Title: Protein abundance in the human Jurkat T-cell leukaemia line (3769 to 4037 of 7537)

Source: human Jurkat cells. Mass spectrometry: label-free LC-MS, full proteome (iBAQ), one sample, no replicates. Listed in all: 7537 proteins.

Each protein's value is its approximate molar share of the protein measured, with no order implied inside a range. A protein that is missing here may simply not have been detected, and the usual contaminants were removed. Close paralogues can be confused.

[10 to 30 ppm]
• AAAS Aladin [Q9NRG9]
• ABCG1 ATP-binding cassette sub-family G member 1 [P45844]
• ABHD16A Phosphatidylserine lipase ABHD16A [O95870]
• ABI2 Abl interactor 2 [Q9NYB9]
• ABLIM1 Actin-binding LIM protein 1 [O14639]
• ACSL6 Long-chain-fatty-acid--CoA ligase 6 [Q9UKU0]
• ACTR10 Actin-related protein 10 [Q9NZ32]
• ACTR5 Actin-related protein 5 [Q9H9F9]
• AIDA Axin interactor, dorsalization-associated protein [Q96BJ3]
• AKAP17A A-kinase anchor protein 17A [Q02040]
• AKT1S1 Proline-rich AKT1 substrate 1 [Q96B36]
• ANAPC1 Anaphase-promoting complex subunit 1 [Q9H1A4]
• ANAPC5 Anaphase-promoting complex subunit 5 [Q9UJX4]
• ANKRD10 Ankyrin repeat domain-containing protein 10 [Q9NXR5]
• ANLN Anillin [Q9NQW6]
• AP3M2 AP-3 complex subunit mu-2 [P53677]
• ARAF Serine/threonine-protein kinase A-Raf [P10398]
• ARID1B AT-rich interactive domain-containing protein 1B [Q8NFD5]
• ARK2N Protein ARK2N [Q96B23]
• ARL1 ADP-ribosylation factor-like protein 1 [P40616]
• ARMC10 Armadillo repeat-containing protein 10 [Q8N2F6]
• ATG5 Autophagy protein 5 [Q9H1Y0]
• ATRIP ATR-interacting protein [Q8WXE1]
• AUP1 Lipid droplet-regulating VLDL assembly factor AUP1 [Q9Y679]
• B4GALT7 Beta-1,4-galactosyltransferase 7 [Q9UBV7]
• BAG5 BAG family molecular chaperone regulator 5 [Q9UL15]
• BAK1 Bcl-2 homologous antagonist/killer [Q16611]
• BCL2L2 Bcl-2-like protein 2 [Q92843]
• BLM RecQ-like DNA helicase BLM [P54132]
• BLOC1S4 Biogenesis of lysosome-related organelles complex 1 subunit 4 [Q9NUP1]
• BORCS5 BLOC-1-related complex subunit 5 [Q969J3]
• BPTF Nucleosome-remodeling factor subunit BPTF [Q12830]
• BRD3 Bromodomain-containing protein 3 [Q15059]
• BRMS1 Breast cancer metastasis-suppressor 1 [Q9HCU9]
• BTBD2 BTB/POZ domain-containing protein 2 [Q9BX70]
• C1orf122 Uncharacterized protein C1orf122 [Q6ZSJ8]
• CAAP1 Caspase activity and apoptosis inhibitor 1 [Q9H8G2]
• CALCOCO2 Calcium-binding and coiled-coil domain-containing protein 2 [Q13137]
• CAMKK2 Calcium/calmodulin-dependent protein kinase kinase 2 [Q96RR4]
• CASKIN2 Caskin-2 [Q8WXE0]
• CCNB2 G2/mitotic-specific cyclin-B2 [O95067]
• CCP110 Centriolar coiled-coil protein of 110 kDa [O43303]
• CD1B T-cell surface glycoprotein CD1b [P29016]
• CD46 Membrane cofactor protein [P15529]
• CENPX Centromere protein X [A8MT69]
• CEP43 Centrosomal protein 43 [O95684]
• CFAP36 Cilia- and flagella-associated protein 36 [Q96G28]
• COMMD7 COMM domain-containing protein 7 [Q86VX2]
• COQ8A Atypical kinase COQ8A, mitochondrial [Q8NI60]
• COX7A2L Cytochrome c oxidase subunit 7A2-like, mitochondrial [O14548]
• CREBBP CREB-binding protein [Q92793]
• CRYZL1 Quinone oxidoreductase-like protein 1 [O95825]
• CTCF Transcriptional repressor CTCF [P49711]
• CTH Cystathionine gamma-lyase [P32929]
• CYTH1 Cytohesin-1 [Q15438]
• DCAF1 DDB1- and CUL4-associated factor 1 [Q9Y4B6]
• DCAF11 DDB1- and CUL4-associated factor 11 [Q8TEB1]
• DDHD2 Triacylglycerol hydrolase DDHD2 [O94830]
• DENND1A DENN domain-containing protein 1A [Q8TEH3]
• DGCR8 Microprocessor complex subunit DGCR8 [Q8WYQ5]
• DHX40 Probable ATP-dependent RNA helicase DHX40 [Q8IX18]
• DIDO1 Death-inducer obliterator 1 [Q9BTC0]
• DIS3L2 DIS3-like exonuclease 2 [Q8IYB7]
• DLGAP5 Disks large-associated protein 5 [Q15398]
• DNTTIP1 Deoxynucleotidyltransferase terminal-interacting protein 1 [Q9H147]
• EED Polycomb protein EED [O75530]
• EIF4E2 Eukaryotic translation initiation factor 4E type 2 [O60573]
• ELMO2 Engulfment and cell motility protein 2 [Q96JJ3]
• ELP4 Elongator complex protein 4 [Q96EB1]
• EMSY BRCA2-interacting transcriptional repressor EMSY [Q7Z589]
• EP400 E1A-binding protein p400 [Q96L91]
• ERMP1 Endoplasmic reticulum metallopeptidase 1 [Q7Z2K6]
• EXOC6 Exocyst complex component 6 [Q8TAG9]
• EXOC6B Exocyst complex component 6B [Q9Y2D4]
• EXOSC3 Exosome complex component RRP40 [Q9NQT5]
• FADS2 Acyl-CoA 6-desaturase [O95864]
• FAM107B Protein FAM107B [Q9H098]
• FAM120B Constitutive coactivator of peroxisome proliferator-activated receptor gamma [Q96EK7]
• FAM120C Constitutive coactivator of PPAR-gamma-like protein 2 [Q9NX05]
• FBXO3 F-box only protein 3 [Q9UK99]
• FOCAD Focadhesin [Q5VW36]
• GALNT7 N-acetylgalactosaminyltransferase 7 [Q86SF2]
• GAN Gigaxonin [Q9H2C0]
• GATB Glutamyl-tRNA(Gln) amidotransferase subunit B, mitochondrial [O75879]
• GATC Glutamyl-tRNA(Gln) amidotransferase subunit C, mitochondrial [O43716]
• GCC1 GRIP and coiled-coil domain-containing protein 1 [Q96CN9]
• GIMAP2 GTPase IMAP family member 2 [Q9UG22]
• GIMAP6 GTPase IMAP family member 6 [Q6P9H5]
• GLCCI1 Glucocorticoid-induced transcript 1 protein [Q86VQ1]
• GOLGA5 Golgin subfamily A member 5 [Q8TBA6]
• GOLPH3 Golgi phosphoprotein 3 [Q9H4A6]
• GTSE1 G2 and S phase-expressed protein 1 [Q9NYZ3]
• HDDC3 Guanosine-3',5'-bis(diphosphate) 3'-pyrophosphohydrolase MESH1 [Q8N4P3]
• HEATR3 HEAT repeat-containing protein 3 [Q7Z4Q2]
• HEBP1 Heme-binding protein 1 [Q9NRV9]
• HECTD3 E3 ubiquitin-protein ligase HECTD3 [Q5T447]
• HMBOX1 Homeobox-containing protein 1 [Q6NT76]
• HTT Huntingtin [P42858]
• IMP3 U3 small nucleolar ribonucleoprotein protein IMP3 [Q9NV31]
• INTS7 Integrator complex subunit 7 [Q9NVH2]
• ISCA1 Iron-sulfur cluster assembly 1 homolog, mitochondrial [Q9BUE6]
• JAKMIP1 Janus kinase and microtubule-interacting protein 1 [Q96N16]
• JTB Protein JTB [O76095]
• KAT7 Histone acetyltransferase KAT7 [O95251]
• KATNB1 Katanin p80 WD40 repeat-containing subunit B1 [Q9BVA0]
• KLF13 Krueppel-like factor 13 [Q9Y2Y9]
• KNTC1 Kinetochore-associated protein 1 [P50748]
• LCORL Ligand-dependent nuclear receptor corepressor-like protein [Q8N3X6]
• MADD MAP kinase-activating death domain protein [Q8WXG6]
• MAEA E3 ubiquitin-protein transferase MAEA [Q7L5Y9]
• MAN1B1 Endoplasmic reticulum mannosyl-oligosaccharide 1,2-alpha-mannosidase [Q9UKM7]
• MBLAC2 Acyl-coenzyme A thioesterase MBLAC2 [Q68D91]
• MED10 Mediator of RNA polymerase II transcription subunit 10 [Q9BTT4]
• MEN1 Menin [O00255]
• MGAT2 Alpha-1,6-mannosyl-glycoprotein 2-beta-N-acetylglucosaminyltransferase [Q10469]
• MIER1 Mesoderm induction early response protein 1 [Q8N108]
• MIOS GATOR2 complex protein MIOS [Q9NXC5]
• MKRN2 E3 ubiquitin-protein ligase makorin-2 [Q9H000]
• MRM3 rRNA methyltransferase 3, mitochondrial [Q9HC36]
• MRPL13 Large ribosomal subunit protein uL13m [Q9BYD1]
• MRPL27 Large ribosomal subunit protein bL27m [Q9P0M9]
• MRPL4 Large ribosomal subunit protein uL4m [Q9BYD3]
• MRPL41 Large ribosomal subunit protein mL41 [Q8IXM3]
• MSL2 E3 ubiquitin-protein ligase MSL2 [Q9HCI7]
• MTMR1 Phosphatidylinositol-3-phosphate phosphatase MTMR1 [Q13613]
• MZT1 Mitotic-spindle organizing protein 1 [Q08AG7]
• N4BP1 NEDD4-binding protein 1 [O75113]
• NAA20 N-alpha-acetyltransferase 20 [P61599]
• NAA35 N-alpha-acetyltransferase 35, NatC auxiliary subunit [Q5VZE5]
• NANP N-acylneuraminate-9-phosphatase [Q8TBE9]
• NCSTN Nicastrin [Q92542]
• NDUFA9 NADH dehydrogenase [ubiquinone] 1 alpha subcomplex subunit 9, mitochondrial [Q16795]
• NDUFS8 NADH dehydrogenase [ubiquinone] iron-sulfur protein 8, mitochondrial [O00217]
• NFRKB Nuclear factor related to kappa-B-binding protein [Q6P4R8]
• NFXL1 NF-X1-type zinc finger protein NFXL1 [Q6ZNB6]
• NGLY1 Peptide-N(4)-(N-acetyl-beta-glucosaminyl)asparagine amidase [Q96IV0]
• NIPBL Nipped-B-like protein [Q6KC79]
• NMD3 60S ribosomal export protein NMD3 [Q96D46]
• NMRAL1 NmrA-like family domain-containing protein 1 [Q9HBL8]
• NOC3L Nucleolar complex protein 3 homolog [Q8WTT2]
• NOL9 Polynucleotide 5'-hydroxyl-kinase NOL9 [Q5SY16]
• NPY1R Neuropeptide Y receptor type 1 [P25929]
• NRDE2 Nuclear exosome regulator NRDE2 [Q9H7Z3]
• NSRP1 Nuclear speckle splicing regulatory protein 1 [Q9H0G5]
• NT5C3B 7-methylguanosine phosphate-specific 5'-nucleotidase [Q969T7]
• NUDT4 Diphosphoinositol polyphosphate phosphohydrolase 2 [Q9NZJ9]
• NUMB Protein numb homolog [P49757]
• NUP107 Nuclear pore complex protein Nup107 [P57740]
• NUP98 Nuclear pore complex protein Nup98-Nup96 [P52948]
• NXN Nucleoredoxin [Q6DKJ4]
• ORC5 Origin recognition complex subunit 5 [O43913]
• PARP9 Protein mono-ADP-ribosyltransferase PARP9 [Q8IXQ6]
• PCF11 Pre-mRNA cleavage complex 2 protein Pcf11 [O94913]
• PCIF1 mRNA (2'-O-methyladenosine-N(6)-)-methyltransferase [Q9H4Z3]
• PCYOX1L Prenylcysteine oxidase 1-like [Q8NBM8]
• PDLIM7 PDZ and LIM domain protein 7 [Q9NR12]
• PDP1 [Pyruvate dehydrogenase [acetyl-transferring]]-phosphatase 1, mitochondrial [Q9P0J1]
• PDZD11 PDZ domain-containing protein 11 [Q5EBL8]
• PEX16 Peroxisomal membrane protein PEX16 [Q9Y5Y5]
• PHF21A PHD finger protein 21A [Q96BD5]
• PIGS GPI-anchor transamidase component PIGS [Q96S52]
• PIGT GPI-anchor transamidase component PIGT [Q969N2]
• PIKFYVE 1-phosphatidylinositol 3-phosphate 5-kinase [Q9Y2I7]
• POLG DNA polymerase subunit gamma-1 [P54098]
• POLR1B DNA-directed RNA polymerase I subunit RPA2 [Q9H9Y6]
• POLR3B DNA-directed RNA polymerase III subunit RPC2 [Q9NW08]
• POLR3E DNA-directed RNA polymerase III subunit RPC5 [Q9NVU0]
• PPCDC Phosphopantothenoylcysteine decarboxylase [Q96CD2]
• PPFIA1 Liprin-alpha-1 [Q13136]
• PPP1R12C Protein phosphatase 1 regulatory subunit 12C [Q9BZL4]
• PPP1R13L RelA-associated inhibitor [Q8WUF5]
• PPP2CB Serine/threonine-protein phosphatase 2A catalytic subunit beta isoform [P62714]
• PPP2R5C Serine/threonine-protein phosphatase 2A 56 kDa regulatory subunit gamma isoform [Q13362]
• PRCC Proline-rich protein PRCC [Q92733]
• PRKACB cAMP-dependent protein kinase catalytic subunit beta [P22694]
• PRMT6 Protein arginine N-methyltransferase 6 [Q96LA8]
• PRMT7 Protein arginine N-methyltransferase 7 [Q9NVM4]
• PRMT9 Protein arginine N-methyltransferase 9 [Q6P2P2]
• PTK2 Focal adhesion kinase 1 [Q05397]
• PUM2 Pumilio homolog 2 [Q8TB72]
• PWP2 Periodic tryptophan protein 2 homolog [Q15269]
• RAB22A Ras-related protein Rab-22A [Q9UL26]
• RAB27A Ras-related protein Rab-27A [P51159]
• RAB5IF GEL complex subunit OPTI [Q9BUV8]
• RALGAPA1 Ral GTPase-activating protein subunit alpha-1 [Q6GYQ0]
• RALGAPB Ral GTPase-activating protein subunit beta [Q86X10]
• RASA2 Ras GTPase-activating protein 2 [Q15283]
• RASSF5 Ras association domain-containing protein 5 [Q8WWW0]
• RDH13 Retinol dehydrogenase 13 [Q8NBN7]
• REEP6 Receptor expression-enhancing protein [A8MXN1]
• REXO4 RNA exonuclease 4 [Q9GZR2]
• RFTN1 Raftlin [Q14699]
• RGS14 Regulator of G-protein signaling 14 [O43566]
• RMC1 Regulator of MON1-CCZ1 complex [Q96DM3]
• RNASE2 Non-secretory ribonuclease [P10153]
• RNF123 E3 ubiquitin-protein ligase RNF123 [Q5XPI4]
• RSRC1 Serine/Arginine-related protein 53 [Q96IZ7]
• RYBP RING1 and YY1-binding protein [Q8N488]
• SAMM50 Sorting and assembly machinery component 50 homolog [Q9Y512]
• SAP130 Histone deacetylase complex subunit SAP130 [Q9H0E3]
• SELENOK Selenoprotein K [Q9Y6D0]
• SELENOT Thioredoxin reductase-like selenoprotein T [P62341]
• SEMA4D Semaphorin-4D [Q92854]
• SFXN5 Sideroflexin-5 [Q8TD22]
• SIRT1 NAD-dependent protein deacetylase sirtuin-1 [Q96EB6]
• SLAMF6 SLAM family member 6 [Q96DU3]
• SLC16A7 Monocarboxylate transporter 2 [O60669]
• SLC25A13 Electrogenic aspartate/glutamate antiporter SLC25A13, mitochondrial [Q9UJS0]
• SLC25A17 Peroxisomal membrane protein PMP34 [O43808]
• SLC25A4 ADP/ATP translocase 1 [P12235]
• SLC31A1 High affinity copper uptake protein 1 [O15431]
• SLC43A3 Equilibrative nucleobase transporter 1 [Q8NBI5]
• SLMAP Sarcolemmal membrane-associated protein [Q14BN4]
• SMAP2 Stromal membrane-associated protein 2 [Q8WU79]
• SMARCAD1 SWI/SNF-related matrix-associated actin-dependent regulator of chromatin subfamily A containing DEAD/H box 1 [Q9H4L7]
• SNUPN Snurportin-1 [O95149]
• SON Protein SON [P18583]
• SP3 Transcription factor Sp3 [Q02447]
• SPATA22 [M0QY01]
• SPNS3 Protein spinster homolog 3 [Q6ZMD2]
• SRD5A3 Polyprenal reductase [Q9H8P0]
• SSBP3 Single-stranded DNA-binding protein 3 [Q9BWW4]
• SYNE2 Nesprin-2 [Q8WXH0]
• SYTL1 Synaptotagmin-like protein 1 [Q8IYJ3]
• TACC3 Transforming acidic coiled-coil-containing protein 3 [Q9Y6A5]
• TAMM41 Phosphatidate cytidylyltransferase, mitochondrial [Q96BW9]
• TAP2 Antigen peptide transporter 2 [Q03519]
• TASOR Protein TASOR [Q9UK61]
• TATDN3 Deoxyribonuclease TATDN3 [Q17R31]
• TBC1D24 TBC1 domain family member 24 [Q9ULP9]
• TCEAL3/TCEAL5/TCEAL6 Transcription elongation factor A protein-like 3 [Q969E4]
• TDP1 Tyrosyl-DNA phosphodiesterase 1 [Q9NUW8]
• TFDP1 Transcription factor Dp-1 [Q14186]
• TFF1 Trefoil factor 1 [P04155]
• TIMM10 Mitochondrial import inner membrane translocase subunit Tim10 [P62072]
• TLN2 Talin-2 [Q9Y4G6]
• TMEM68 DGAT1/2-independent enzyme synthesizing storage lipids [Q96MH6]
• TNFAIP8L2 Tumor necrosis factor alpha-induced protein 8-like protein 2 [Q6P589]
• TNIP1 TNFAIP3-interacting protein 1 [Q15025]
• TNKS1BP1 182 kDa tankyrase-1-binding protein [Q9C0C2]
• TP53I3 Quinone oxidoreductase PIG3 [Q53FA7]
• TPX2 Targeting protein for Xklp2 [Q9ULW0]
• TRAFD1 TRAF-type zinc finger domain-containing protein 1 [O14545]
• TRAPPC2L Trafficking protein particle complex subunit 2-like protein [Q9UL33]
• TRAPPC8 Trafficking protein particle complex subunit 8 [Q9Y2L5]
• TRRAP Transformation/transcription domain associated protein [F2Z2U4]
• TSC2 Tuberin [P49815]
• TST Thiosulfate sulfurtransferase [Q16762]
• TTI2 TELO2-interacting protein 2 [Q6NXR4]
• TUBB2A Tubulin beta-2A chain [Q13885]
• UBE2Z Ubiquitin-conjugating enzyme E2 Z [Q9H832]
• UBE4B Ubiquitin conjugation factor E4 B [O95155]
• UFSP2 Ufm1-specific protease 2 [Q9NUQ7]
• USP4 Ubiquitin carboxyl-terminal hydrolase 4 [Q13107]
• UTP25 U3 small nucleolar RNA-associated protein 25 homolog [Q68CQ4]
• VCPIP1 Deubiquitinating protein VCPIP1 [Q96JH7]
• VPS26C Vacuolar protein sorting-associated protein 26C [O14972]
• WARS2 Tryptophan--tRNA ligase, mitochondrial [Q9UGM6]
• WDFY1 WD repeat and FYVE domain-containing protein 1 [Q8IWB7]
• WDR37 WD repeat-containing protein 37 [Q9Y2I8]
• XAF1 XIAP-associated factor 1 [Q6GPH4]
• XPC DNA repair protein complementing XP-C cells [Q01831]
• XPNPEP3 Xaa-Pro aminopeptidase 3 [Q9NQH7]
• YPEL5 Protein yippee-like 5 [P62699]
• YTHDC1 YTH domain-containing protein 1 [Q96MU7]
• YTHDC2 3'-5' RNA helicase YTHDC2 [Q9H6S0]
• ZC3H7A Zinc finger CCCH domain-containing protein 7A [Q8IWR0]
• ZGPAT Zinc finger CCCH-type with G patch domain-containing protein [Q8N5A5]
• ZNF330 Zinc finger protein 330 [Q9Y3S2]